# Plasmodium falciparum PF3D7_1357600, Uncharacterized protein

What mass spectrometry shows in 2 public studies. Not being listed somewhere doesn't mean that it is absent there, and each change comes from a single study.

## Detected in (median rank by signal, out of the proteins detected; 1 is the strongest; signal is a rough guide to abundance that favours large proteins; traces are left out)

- asexual blood stage (Plasmodium falciparum with Homo sapiens): rank 3600 of 5900 (1 study)

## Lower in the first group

- GID2 knockout vs wild type [Plasmodium falciparum parasites in cultured human red blood cells, whole cell lysate]: 1.6× (n=5)
- GD1 knockout vs wild type, day 5 [Plasmodium falciparum gametocytes in cultured human red blood cells]: 2.1× (n=5)